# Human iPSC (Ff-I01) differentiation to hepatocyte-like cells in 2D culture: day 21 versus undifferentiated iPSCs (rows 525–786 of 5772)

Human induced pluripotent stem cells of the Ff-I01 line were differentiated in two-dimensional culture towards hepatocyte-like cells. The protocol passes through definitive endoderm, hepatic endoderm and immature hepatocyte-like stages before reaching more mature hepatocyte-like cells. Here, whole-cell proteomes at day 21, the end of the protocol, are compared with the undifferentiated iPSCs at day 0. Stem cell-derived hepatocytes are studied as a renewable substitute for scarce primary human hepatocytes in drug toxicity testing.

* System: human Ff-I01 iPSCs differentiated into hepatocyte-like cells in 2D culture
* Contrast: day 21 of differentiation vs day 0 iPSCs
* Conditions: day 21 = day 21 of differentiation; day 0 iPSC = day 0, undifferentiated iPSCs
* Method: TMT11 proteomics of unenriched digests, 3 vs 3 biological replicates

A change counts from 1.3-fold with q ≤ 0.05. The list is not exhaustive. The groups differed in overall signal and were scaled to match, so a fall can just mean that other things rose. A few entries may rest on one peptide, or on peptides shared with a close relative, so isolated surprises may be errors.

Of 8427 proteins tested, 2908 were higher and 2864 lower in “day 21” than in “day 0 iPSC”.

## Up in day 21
gene,description,factor,same direction in
STEAP1,STEAP1 protein,16x,2/2
ASPH,Aspartyl/asparaginyl beta-hydroxylase,16x,3/3
CYB5A,Cytochrome b5,16x,3/3
PPIC,Peptidyl-prolyl cis-trans isomerase C,16x,3/3
HSPA12B,Heat shock 70 kDa protein 12B,16x,3/3
GSTK1,Glutathione S-transferase kappa 1,16x,3/3
SLC35D2,UDP-N-acetylglucosamine/UDP-glucose/GDP-mannose transporter,16x,2/2
LMO7,LIM domain only protein 7,16x,3/3
ACAD11,Acyl-CoA dehydrogenase family member 11,15x,3/3
CDH1,Cadherin-1,15x,3/3
SPPL2A,Signal peptide peptidase-like 2A,15x,3/3
TOR1AIP2,Torsin-1A-interacting protein 2,15x,3/3
IGSF1,Immunoglobulin superfamily member 1,15x,3/3
FLRT2,Leucine-rich repeat transmembrane protein FLRT2,15x,3/3
RCAN1,Calcipressin-1,15x,2/2
CPQ,Carboxypeptidase Q,15x,3/3
SLC31A1,High affinity copper uptake protein 1,15x,3/3
GLUD1,"Glutamate dehydrogenase 1, mitochondrial",15x,3/3
EPPK1,Epiplakin,15x,3/3
STARD10,PCTP-like protein,15x,3/3
CREB3L3,Cyclic AMP-responsive element-binding protein 3-like protein 3,15x,3/3
F2RL1,Proteinase-activated receptor 2,15x,3/3
PURA,Transcriptional activator protein Pur-alpha,15x,3/3
NRGN,Neurogranin,15x,2/2
C1QTNF6,Complement C1q tumor necrosis factor-related protein 6,15x,3/3
SEMA3B,Semaphorin-3B,15x,3/3
SIGMAR1,Sigma non-opioid intracellular receptor 1,14x,3/3
RRBP1,Ribosome-binding protein 1,14x,3/3
KRT8,"Keratin, type II cytoskeletal 8",14x,3/3
SMPD1,Sphingomyelin phosphodiesterase,14x,3/3
PCYOX1,Prenylcysteine oxidase 1,14x,3/3
HMOX1,Heme oxygenase 1,14x,3/3
SASS6,Spindle assembly abnormal protein 6 homolog,14x,3/3
STX12,Syntaxin-12,14x,3/3
ARSA,Arylsulfatase A,14x,3/3
CRAT,Carnitine O-acetyltransferase,14x,3/3
AIFM2,Ferroptosis suppressor protein 1,14x,3/3
TPRN,Taperin,14x,3/3
KIF26B,Kinesin-like protein,14x,2/2
CRELD1,Protein disulfide isomerase CRELD1,14x,3/3
LPCAT3,Lysophospholipid acyltransferase 5,14x,3/3
STT3A,Dolichyl-diphosphooligosaccharide--protein glycosyltransferase subunit STT3A,14x,3/3
TMEM175,Transmembrane protein 175,14x,3/3
B4GALT5,"Beta-1,4-galactosyltransferase 5",14x,3/3
TMEM141,Transmembrane protein 141,14x,3/3
EDEM1,ER degradation-enhancing alpha-mannosidase-like protein 1,14x,2/2
ENTPD8,Ectonucleoside triphosphate diphosphohydrolase 8,14x,2/2
AGMAT,"Guanidino acid hydrolase, mitochondrial",14x,3/3
SORBS2,Sorbin and SH3 domain-containing protein 2,14x,3/3
YIF1A,Protein YIF1A,14x,3/3
F7,Coagulation factor VII,14x,3/3
ICAM1,Intercellular adhesion molecule 1,13x,3/3
AK3,"GTP:AMP phosphotransferase AK3, mitochondrial",13x,3/3
AGL,Glycogen debranching enzyme,13x,3/3
DHX32,Putative pre-mRNA-splicing factor ATP-dependent RNA helicase DHX32,13x,3/3
FAAH,Fatty-acid amide hydrolase 1,13x,3/3
AGFG2,Arf-GAP domain and FG repeat-containing protein 2,13x,3/3
MGST1,Microsomal glutathione S-transferase 1,13x,3/3
TFPI,Tissue factor pathway inhibitor,13x,3/3
RAP1A,Ras-related protein Rap-1A,13x,3/3
AK4,"Adenylate kinase 4, mitochondrial",13x,3/3
AGXT,Alanine--glyoxylate aminotransferase,13x,2/2
ACAA2,"3-ketoacyl-CoA thiolase, mitochondrial",13x,3/3
FMOD,Fibromodulin,13x,2/2
AMACR,Alpha-methylacyl-CoA racemase,13x,3/3
NHLRC3,NHL repeat-containing protein 3,13x,3/3
NIPSNAP3A,Protein NipSnap homolog 3A,13x,3/3
BST1,ADP-ribosyl cyclase/cyclic ADP-ribose hydrolase 2,13x,3/3
TMCO3,Transmembrane and coiled-coil domain-containing protein 3,13x,3/3
ALG5,Dolichyl-phosphate beta-glucosyltransferase,13x,3/3
CERS2,Ceramide synthase 2,13x,3/3
PIAS2,E3 SUMO-protein ligase PIAS2,13x,3/3
GGH,Gamma-glutamyl hydrolase,12x,3/3
NADK2,"NAD kinase 2, mitochondrial",12x,3/3
PLPP1,Phospholipid phosphatase 1,12x,3/3
TAFA4,Chemokine-like protein TAFA-4,12x,3/3
GPR180,Integral membrane protein GPR180,12x,3/3
HACD2,Very-long-chain (3R)-3-hydroxyacyl-CoA dehydratase 2,12x,3/3
MSMO1,Methylsterol monooxygenase 1,12x,3/3
RAB27A,Ras-related protein Rab-27A,12x,3/3
PKP2,Plakophilin-2,12x,3/3
F3,Tissue factor,12x,3/3
ALDH5A1,"Succinate-semialdehyde dehydrogenase, mitochondrial",12x,3/3
PLEKHG6,Pleckstrin homology domain-containing family G member 6,12x,3/3
ASAH1,Acid ceramidase,12x,3/3
HMGCL,"Hydroxymethylglutaryl-CoA lyase, mitochondrial",12x,3/3
POR,NADPH--cytochrome P450 reductase,12x,3/3
ADGRL3,Latrophilin-3,12x,2/2
SUSD2,Sushi domain-containing protein 2,12x,3/3
PGRMC2,Membrane-associated progesterone receptor component 2,12x,3/3
MGAT5,"Alpha-1,6-mannosylglycoprotein 6-beta-N-acetylglucosaminyltransferase A",12x,3/3
SLC37A4,Glucose-6-phosphate exchanger SLC37A4,12x,3/3
SLC39A14,Metal cation symporter ZIP14,12x,3/3
METTL7A,Methyltransferase-like protein 7A,12x,3/3
GDF15,Growth/differentiation factor 15,12x,3/3
SUCLG2,"Succinate--CoA ligase [GDP-forming] subunit beta, mitochondrial",12x,3/3
SFT2D2,Vesicle transport protein SFT2B,12x,2/2
STX3,Syntaxin-3,12x,3/3
SGMS1,Phosphatidylcholine:ceramide cholinephosphotransferase 1,12x,3/3
TPST1,Protein-tyrosine sulfotransferase 1,12x,3/3
EPS8L2,Epidermal growth factor receptor kinase substrate 8-like protein 2,12x,3/3
ITGA1,Integrin alpha-1,12x,3/3
KDELR3,ER lumen protein-retaining receptor 3,12x,3/3
CPE,Carboxypeptidase E,12x,3/3
RNF128,E3 ubiquitin-protein ligase RNF128,12x,3/3
MYO6,Myosin VI,12x,3/3
GLB1,Beta-galactosidase,11x,3/3
CLIC6,Chloride intracellular channel protein 6,11x,3/3
TECR,Very-long-chain enoyl-CoA reductase,11x,3/3
BCAP31,B-cell receptor-associated protein 31,11x,3/3
DMXL2,DmX-like protein 2,11x,3/3
KRT19,"Keratin, type I cytoskeletal 19",11x,3/3
GLYCTK,Glycerate kinase,11x,3/3
SLC30A10,Calcium/manganese antiporter SLC30A10,11x,2/2
TMEM245,Transmembrane protein 245,11x,3/3
FAM114A1,Protein NOXP20,11x,3/3
EPHX1,Epoxide hydrolase 1,11x,3/3
ALDH2,"Aldehyde dehydrogenase, mitochondrial",11x,3/3
SLC27A2,Long-chain fatty acid transport protein 2,11x,3/3
PYGL,"Glycogen phosphorylase, liver form",11x,3/3
NAGPA,N-acetylglucosamine-1-phosphodiester alpha-N-acetylglucosaminidase,11x,3/3
B4GALT4,"Beta-1,4-galactosyltransferase 4",11x,3/3
CYB5R3,NADH-cytochrome b5 reductase 3,11x,3/3
SLC22A5,Organic cation/carnitine transporter 2,11x,3/3
CMTM4,CKLF-like MARVEL transmembrane domain-containing protein 4,11x,3/3
FBXO2,F-box only protein 2,11x,3/3
ETFDH,"Electron transfer flavoprotein-ubiquinone oxidoreductase, mitochondrial",11x,3/3
PEX11A,Peroxisomal membrane protein 11A,11x,2/2
NPNT,Nephronectin,11x,3/3
TMEM135,Transmembrane protein 135,11x,3/3
GAMT,Guanidinoacetate N-methyltransferase,11x,3/3

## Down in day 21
gene name,description,factor,same direction in
GART,Trifunctional purine biosynthetic protein adenosine-3,7.8x,3/3
SSRP1,FACT complex subunit SSRP1,7.8x,3/3
HMGB2,High mobility group protein B2,7.8x,3/3
KIF15,Kinesin-like protein KIF15,7.8x,3/3
ACTC1,"Actin, alpha cardiac muscle 1",7.8x,3/3
QSER1,Glutamine and serine-rich protein 1,7.8x,3/3
OSTC,Oligosaccharyltransferase complex subunit OSTC,7.8x,3/3
HAUS1,HAUS augmin-like complex subunit 1,7.7x,3/3
DCUN1D5,DCN1-like protein 5,7.7x,3/3
ZNF195,Zinc finger protein 195,7.6x,3/3
ARL2,ADP-ribosylation factor-like protein 2,7.6x,3/3
CHAF1B,Chromatin assembly factor 1 subunit B,7.6x,3/3
CAD,CAD protein,7.6x,3/3
CENPK,Centromere protein K,7.6x,3/3
BARD1,BRCA1-associated RING domain protein 1,7.6x,3/3
TBCD,Tubulin-specific chaperone D,7.6x,3/3
TDRP,Testis development-related protein,7.5x,3/3
RAB34,"Ras-related protein Rab-34, isoform NARR",7.5x,3/3
VRTN,Vertnin,7.5x,3/3
KIF20A,Kinesin-like protein KIF20A,7.5x,3/3
CMSS1,Protein CMSS1,7.5x,3/3
GFPT2,Glutamine--fructose-6-phosphate aminotransferase [isomerizing] 2,7.5x,3/3
XPO5,Exportin-5,7.5x,3/3
HPF1,Histone PARylation factor 1,7.5x,3/3
SIRT1,NAD-dependent protein deacetylase sirtuin-1,7.4x,3/3
CBL,E3 ubiquitin-protein ligase CBL,7.4x,3/3
IPO4,Importin-4,7.4x,3/3
PRIM2,DNA primase large subunit,7.3x,3/3
RFC3,Replication factor C subunit 3,7.3x,3/3
CKS1B,Cyclin-dependent kinases regulatory subunit,7.3x,3/3
CTBP2,C-terminal-binding protein 2,7.3x,3/3
NUSAP1,Nucleolar and spindle-associated protein 1,7.3x,3/3
PPAT,Amidophosphoribosyltransferase,7.3x,3/3
SORL1,Sortilin-related receptor,7.2x,3/3
GPATCH4,G patch domain-containing protein 4,7.2x,3/3
PASK,PAS domain-containing serine/threonine-protein kinase,7.2x,3/3
SYN3,Synapsin-3,7.2x,3/3
PSRC1,Proline/serine-rich coiled-coil protein 1,7.2x,3/3
PIR,Pirin,7.2x,3/3
RMI2,RecQ-mediated genome instability protein 2,7.2x,2/2
CKS2,Cyclin-dependent kinases regulatory subunit 2,7.2x,3/3
TMSB4X,Thymosin beta-4,7.2x,3/3
ZWILCH,Protein zwilch homolog,7.2x,3/3
MARCKSL1,MARCKS-related protein,7.1x,3/3
ATAD5,ATPase family AAA domain-containing protein 5,7.1x,2/2
EIF2AK4,eIF-2-alpha kinase GCN2,7.1x,3/3
FHL2,Four and a half LIM domains protein 2,7.1x,3/3
VANGL2,Vang-like protein 2,7.1x,3/3
IPO11,Importin-11,7.1x,3/3
NACC1,Nucleus accumbens-associated protein 1,7.1x,3/3
RPA2,Replication protein A 32 kDa subunit,7x,3/3
ARMC9,LisH domain-containing protein ARMC9,7x,3/3
FANCA,Fanconi anemia group A protein,7x,3/3
CAMKMT,Calmodulin-lysine N-methyltransferase,7x,3/3
CDC123,Translation initiation factor eIF2 assembly protein,7x,3/3
WDR62,WD repeat-containing protein 62,7x,3/3
NUDT11,Diphosphoinositol polyphosphate phosphohydrolase 3-beta,7x,3/3
TUBA1B,Tubulin alpha-1B chain,6.9x,3/3
BIRC5,Baculoviral IAP repeat-containing protein 5,6.9x,3/3
CLNS1A,Methylosome subunit pICln,6.9x,3/3
UBE2G1,Ubiquitin-conjugating enzyme E2 G1,6.9x,3/3
CHAC2,Glutathione-specific gamma-glutamylcyclotransferase 2,6.9x,2/2
USP13,Ubiquitin carboxyl-terminal hydrolase 13,6.8x,3/3
CHEK2,Serine/threonine-protein kinase Chk2,6.8x,3/3
DCUN1D4,DCN1-like protein,6.8x,2/2
ZBTB3,Zinc finger and BTB domain-containing protein 3,6.8x,3/3
GABRB3,Gamma-aminobutyric acid receptor subunit beta-3,6.8x,2/2
NUDT3,Diphosphoinositol polyphosphate phosphohydrolase 1,6.8x,3/3
ELP6,Elongator complex protein 6,6.8x,3/3
PHC1,Polyhomeotic-like protein 1,6.8x,3/3
LSM14B,Protein LSM14 homolog B,6.7x,3/3
LRRC20,Leucine-rich repeat-containing protein 20,6.7x,3/3
SNUPN,Snurportin-1,6.7x,3/3
TSEN2,tRNA-splicing endonuclease subunit Sen2,6.7x,3/3
FKBP4,Peptidyl-prolyl cis-trans isomerase FKBP4,6.7x,3/3
XPO1,Exportin-1,6.7x,3/3
CBX5,Chromobox protein homolog 5,6.7x,3/3
ANLN,Anillin,6.6x,3/3
CFAP298,Cilia- and flagella-associated protein 298,6.6x,3/3
PRPF40B,Pre-mRNA-processing factor 40 homolog B,6.6x,3/3
DCTPP1,dCTP pyrophosphatase 1,6.6x,3/3
SCPEP1,Retinoid-inducible serine carboxypeptidase,6.6x,3/3
NAV1,Neuron navigator 1,6.6x,3/3
RABL2B,Rab-like protein 2B,6.6x,3/3
ZMYM2,Zinc finger MYM-type protein 2,6.6x,3/3
OLFM2,Noelin-2,6.6x,2/2
FAM124A,Protein FAM124A,6.6x,3/3
ZRANB3,DNA annealing helicase and endonuclease ZRANB3,6.6x,3/3
PFDN4,Prefoldin subunit 4,6.6x,3/3
HMGB3,High mobility group protein B3,6.6x,3/3
TAF1A,TATA box-binding protein-associated factor RNA polymerase I subunit A,6.5x,3/3
ATIC,Bifunctional purine biosynthesis protein ATIC,6.5x,3/3
RNASEH2B,Ribonuclease H2 subunit B,6.5x,3/3
SFRP1,Secreted frizzled-related protein 1,6.5x,3/3
CHN1,N-chimaerin,6.5x,3/3
FAM83D,Protein FAM83D,6.5x,3/3
LIMD2,LIM domain-containing protein 2,6.5x,2/2
EXOSC9,Exosome complex component RRP45,6.5x,3/3
TMEM38B,Trimeric intracellular cation channel type B,6.5x,3/3
USP11,Ubiquitin carboxyl-terminal hydrolase,6.4x,3/3
NAF1,H/ACA ribonucleoprotein complex non-core subunit NAF1,6.4x,3/3
FOXO1,Forkhead box protein O1,6.4x,2/2
RPRD1A,Regulation of nuclear pre-mRNA domain-containing protein 1A,6.4x,3/3
SLC1A5,Neutral amino acid transporter B(0),6.3x,3/3
ITPK1,Inositol-tetrakisphosphate 1-kinase,6.3x,3/3
TNPO3,Transportin-3,6.3x,3/3
FGF2,Fibroblast growth factor 2,6.3x,3/3
ARHGEF4,Rho guanine nucleotide exchange factor 4,6.3x,3/3
MLH1,DNA mismatch repair protein Mlh1,6.3x,3/3
ADSS2,Adenylosuccinate synthetase isozyme 2,6.3x,3/3
NFYC,Nuclear transcription factor Y subunit gamma,6.2x,3/3
MDN1,Midasin,6.2x,3/3
PRKCB,Protein kinase C beta type,6.2x,2/2
MAD2L1,Mitotic spindle assembly checkpoint protein MAD2A,6.2x,3/3
WRN,Bifunctional 3'-5' exonuclease/ATP-dependent helicase WRN,6.2x,3/3
NCAPG2,Condensin-2 complex subunit G2,6.2x,3/3
HMGB1,High mobility group protein B1,6.2x,3/3
RUVBL1,RuvB-like 1,6.1x,3/3
PAPOLG,Poly(A) polymerase gamma,6.1x,3/3
KIFC1,Kinesin-like protein KIFC1,6.1x,3/3
RAN,GTP-binding nuclear protein Ran,6.1x,3/3
MSH6,DNA mismatch repair protein Msh6,6.1x,3/3
TCEAL4,Transcription elongation factor A protein-like 4,6.1x,3/3
IPO7,Importin-7,6.1x,3/3
CSRP2,Cysteine and glycine-rich protein 2,6.1x,3/3
MELK,Maternal embryonic leucine zipper kinase,6.1x,3/3
TBPL1,TATA box-binding protein-like 1,6.1x,3/3
CSE1L,Exportin-2,6x,3/3
PARP1,Poly [ADP-ribose] polymerase 1,6x,3/3
DYNC2I2,Cytoplasmic dynein 2 intermediate chain 2,6x,3/3
TONSL,Tonsoku-like protein,6x,3/3